Title: Ylpm1 YLP motif-containing protein 1 in Rattus norvegicus

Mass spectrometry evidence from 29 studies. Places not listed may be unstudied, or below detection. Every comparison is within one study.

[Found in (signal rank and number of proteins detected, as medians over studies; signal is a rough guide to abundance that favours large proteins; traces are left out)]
R28 cells; rank 590 of 4200 (1 study)
heart primordium; rank 1100 of 7200 (1 study)
neurointermediate lobe of pituitary; rank 1200 of 7400 (2 studies, 1100 to 1200)
primitive heart tube; rank 1300 of 7100 (1 study)
INS-1 cells; rank 1300 of 5000 (1 study)
testis; rank 1800 of 5600 (1 study)
spermatids; rank 1600 of 4200 (1 study)
atrial cardiomyocytes; rank 1700 of 4400 (1 study)
spermatocytes; rank 1800 of 4300 (1 study)
lateral septum; rank 1700 of 3800 (1 study)
nucleus accumbens; rank 1900 of 4600 (1 study)
thymus; rank 1800 of 3800 (1 study)
INS-1 832/13 cells; rank 1800 of 3200 (1 study)
cortical neurons; rank 2200 of 4700 (1 study)
Sertoli cells; rank 2300 of 4400 (1 study)
medial prefrontal cortex; rank 2300 of 4500 (1 study)
oligodendrocyte precursor cells; rank 2000 of 3400 (1 study)
liver; rank 2500 of 4600 (3 studies, 2000 to 4300)
INS-1E cells; rank 3700 of 10000 (1 study)
PC12 cells; rank 2400 of 3900 (1 study)
NR8383 cells; rank 2900 of 6000 (1 study)
bone marrow mesenchymal stromal cells; rank 3400 of 7300 (1 study)
lung; rank 3500 of 7600 (2 studies, 3200 to 3800)
hippocampus; rank 3700 of 8000 (3 studies, 910 to 4100)
heart; rank 3400 of 6500 (2 studies, 3200 to 3700)
cultured neuronal cells; rank 3500 of 6300 (1 study)
cardiomyocytes; rank 3400 of 5500 (1 study)
kidney; rank 4600 of 7600 (2 studies, 4200 to 5000)

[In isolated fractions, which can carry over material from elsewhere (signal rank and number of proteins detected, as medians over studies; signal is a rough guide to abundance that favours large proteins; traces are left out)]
INS-1E cells, nucleus; rank 700 of 9300 (1 study)

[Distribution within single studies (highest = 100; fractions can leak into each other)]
skeletal muscle 100, testis 64, lung 24, kidney 17
fractions of INS-1E cells: nucleus 100, whole 7, membranes 3, cytoplasm 1

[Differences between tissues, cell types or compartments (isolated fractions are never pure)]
Rattus norvegicus INS-1E cells | cytoplasm vs total lysate | 12× lower (n=3)
Rattus norvegicus INS-1E cells | membrane fraction vs total lysate | 3.5× lower (n=3)
Rattus norvegicus INS-1E cells | nucleus vs total lysate | 13× higher (n=3)
Rattus norvegicus | leg muscle vs kidney | 6.5× higher (n=4)
Rattus norvegicus | testis vs kidney | 4× higher (n=4)